**Rattus norvegicus Vps4a, Vacuolar protein sorting-associated protein 4A**

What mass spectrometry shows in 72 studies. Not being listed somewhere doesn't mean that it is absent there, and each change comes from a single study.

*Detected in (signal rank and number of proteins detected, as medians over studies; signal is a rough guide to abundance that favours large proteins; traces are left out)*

  neurointermediate lobe of pituitary	#740 of 7400 (2 studies, 700 to 790)
  cerebellar white matter	#880 of 4900 (1 study)
  cerebellum molecular layer	#960 of 5100 (1 study)
  NR8383 cells	#830 of 3700 (2 studies, 820 to 840)
  spleen	#730 of 2600 (1 study)
  INS-1 832/13 cells	#860 of 3200 (1 study)
  oligodendrocyte precursor cells	#910 of 3400 (1 study)
  trigeminal ganglion	#1100 of 4800 (1 study)
  medial prefrontal cortex	#1100 of 4500 (1 study)
  spinal cord	#1400 of 5500 (4 studies, 860 to 2400)
  lung	#1300 of 5100 (3 studies, 830 to 2100)
  INS-1 cells	#1500 of 5000 (1 study)
  prostate	#1400 of 3900 (1 study)
  lateral septum	#1400 of 3800 (1 study)
  cortical neurons	#1300 of 3300 (2 studies)
  RCS cells	#1300 of 3400 (1 study)
  hippocampus	#1600 of 4800 (7 studies, 1500 to 2700)
  NR8383 macrophages	#820 of 1300 (1 study)
  visual cortex	#1000 of 1900 (1 study)
  submandibular gland	#1600 of 4700 (1 study)
  brain	#1300 of 3200 (7 studies, 700 to 1800)
  medial amygdala	#1600 of 4500 (1 study)
  cardiomyocytes	#1700 of 4700 (2 studies, 1400 to 1900)
  testis	#1300 of 2900 (3 studies, 900 to 2000)
  cultured neuronal cells	#2000 of 6300 (1 study)
  frontal cortex	#1900 of 5800 (2 studies, 1800 to 2100)
  heart ventricle	#1200 of 2100 (1 study)
  spermatids	#1700 of 4200 (1 study)
  kidney	#1900 of 5100 (5 studies, 940 to 2300)
  urine	#1200 of 1900 (1 study)
  heart	#1900 of 4300 (8 studies, middle half 1300 to 2200)
  liver	#1400 of 2600 (7 studies, 880 to 2600)
  PC12 cells	#1800 of 3600 (3 studies, 730 to 2200)
  primitive heart tube	#2500 of 7100 (1 study)
  atrial cardiomyocytes	#2000 of 4400 (1 study)
  skeletal muscle	#1600 of 2600 (2 studies, 890 to 2200)
  neocortex	#1800 of 3300 (1 study)
  nucleus accumbens	#2500 of 5900 (2 studies, 1200 to 3700)
  heart primordium	#2800 of 7200 (1 study)
  bone marrow mesenchymal stromal cells	#2800 of 7300 (1 study)
  spermatocytes	#2300 of 4300 (1 study)
  heart left ventricle	#2200 of 3600 (2 studies, 1900 to 2400)
  kidney tubules	#2800 of 5900 (1 study)
  left atrium	#2900 of 5600 (1 study)
  left ventricle	#3000 of 5400 (1 study)
  INS-1E cells	#4100 of 10000 (1 study)
  right ventricle	#3000 of 5300 (1 study)
  right atrium	#3200 of 5700 (1 study)
  thymus	#2700 of 3800 (1 study)
  glomerulus	#3800 of 6200 (1 study)

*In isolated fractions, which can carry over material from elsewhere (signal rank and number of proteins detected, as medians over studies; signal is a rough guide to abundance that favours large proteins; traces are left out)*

  NCI-H358 cells in decellularized lung scaffold, extracellular matrix extract (Homo sapiens with Rattus norvegicus)	#610 of 3000 (1 study)
  hippocampus, synaptoneurosomes	#980 of 3800 (1 study)
  frontal cortex, synaptosomes	#1500 of 6700 (1 study)
  INS-1E cells, cytoplasm	#2000 of 6800 (1 study)

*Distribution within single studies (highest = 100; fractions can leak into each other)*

  fractions of INS-1E cells: cytoplasm 100, whole 36, nucleus 7, membranes 6

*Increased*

  7-day myotubes vs undifferentiated myoblasts — membrane-enriched fraction of rat L6 myoblast cell line differentiated into myotubes — 1.4-fold (n=3)

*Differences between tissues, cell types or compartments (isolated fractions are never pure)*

  cytoplasm vs total lysate — Rattus norvegicus INS-1E cells — 2.2-fold higher (n=3)
  membrane fraction vs total lysate — Rattus norvegicus INS-1E cells — 6.8-fold lower (n=3)
  nucleus vs total lysate — Rattus norvegicus INS-1E cells — 4.7-fold lower (n=3)
  tubules vs glomeruli, after ex vivo perifusion — Rattus norvegicus — 2.1-fold higher (n=3)
  leg muscle vs kidney — Rattus norvegicus — 1.5-fold lower (n=4)